== Ppp3r1 Calcineurin subunit B type 1 in Rattus norvegicus ==

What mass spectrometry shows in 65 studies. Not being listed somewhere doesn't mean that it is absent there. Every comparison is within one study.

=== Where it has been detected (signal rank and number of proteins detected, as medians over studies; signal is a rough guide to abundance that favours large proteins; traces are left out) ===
- hippocampus: no. 190 of 4200 (10 studies, middle half 170 to 240)
- neocortex: no. 200 of 3300 (1 study)
- brain: no. 230 of 3300 (7 studies, 120 to 690)
- spinal dorsal horn: no. 300 of 1700 (1 study)
- spinal cord: no. 570 of 5500 (4 studies, 320 to 1500)
- frontal cortex: no. 680 of 5800 (2 studies, 640 to 720)
- medial amygdala: no. 650 of 4500 (1 study)
- lateral septum: no. 670 of 3800 (1 study)
- trigeminal ganglion: no. 930 of 4800 (1 study)
- nucleus accumbens: no. 1100 of 5900 (2 studies, 250 to 1900)
- cortical neurons: no. 990 of 4700 (1 study)
- lung: no. 1200 of 6400 (2 studies, 1100 to 1300)
- skeletal muscle: no. 670 of 1700 (1 study)
- neurointermediate lobe of pituitary: no. 1600 of 7400 (2 studies)
- medial prefrontal cortex: no. 1300 of 4500 (1 study)
- left ventricle: no. 1500 of 5400 (1 study)
- right ventricle: no. 1500 of 5300 (1 study)
- left atrium: no. 1600 of 5600 (1 study)
- right atrium: no. 1600 of 5700 (1 study)
- INS-1 832/13 cells: no. 1300 of 3200 (1 study)
- bone marrow mesenchymal stromal cells: no. 2000 of 7300 (1 study)
- INS-1 cells: no. 1700 of 5000 (1 study)
- cardiomyocytes: no. 1700 of 4700 (2 studies, 1400 to 2100)
- primitive heart tube: no. 2200 of 7100 (1 study)
- heart left ventricle: no. 1500 of 3300 (3 studies, 1200 to 2200)
- visual cortex: no. 1200 of 1900 (1 study)
- NR8383 cells: no. 2200 of 6000 (1 study)
- PC12 cells: no. 1800 of 3600 (1 study)
- INS-1E cells: no. 3100 of 10000 (1 study)
- ovary: no. 1500 of 2300 (1 study)
- heart: no. 2100 of 4200 (9 studies, middle half 1300 to 2700)
- heart primordium: no. 2900 of 7200 (1 study)
- astrocytes: no. 2100 of 3700 (1 study)
- kidney: no. 3200 of 7600 (2 studies, 3000 to 3400)
- atrial cardiomyocytes: no. 2600 of 4400 (1 study)
- cultured neuronal cells: no. 3300 of 6300 (1 study)

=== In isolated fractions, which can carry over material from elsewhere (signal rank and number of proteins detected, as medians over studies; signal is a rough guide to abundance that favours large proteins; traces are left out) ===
- hippocampus, synaptoneurosomes: no. 290 of 3800 (1 study)
- striatum, membranes: no. 340 of 2400 (1 study)
- prefrontal cortex, synaptosomes: no. 350 of 1800 (1 study)
- frontal cortex, synaptosomes: no. 710 of 6700 (1 study)
- cultured neurons, membranes: no. 590 of 2300 (1 study)

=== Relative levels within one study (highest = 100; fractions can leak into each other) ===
- brain 100, skeletal muscle 14, lung 4, heart 2, down to testis 1
- fractions of INS-1E cells: cytoplasm 100, whole 80, nucleus 26

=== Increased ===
- membrane-enriched fraction of rat L6 myoblast cell line differentiated into myotubes; 3 days of differentiation vs undifferentiated myoblasts: 1.3-fold (n=3)

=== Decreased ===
- hippocampus of 8.5-month-old male rats; NHE6 knockout vs wild type: 1.3-fold (n=7)

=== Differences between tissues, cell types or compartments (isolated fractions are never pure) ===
- Rattus norvegicus brain; synaptic vesicle fraction vs synaptosome fraction: 13-fold lower (n=3)
- Rattus norvegicus; brain vs liver: quantified only in brain (n=3)
- Rattus norvegicus INS-1E cells; nucleus vs total lysate: 2.9-fold lower (n=3)
- Rattus norvegicus; kidney vs lung: 3.3-fold lower (n=8, technical repeats)
- Rattus norvegicus; liver vs brain: 180-fold lower (n=8, technical repeats)
- Rattus norvegicus; skeletal muscle vs heart: 7.2-fold higher (n=8, technical repeats)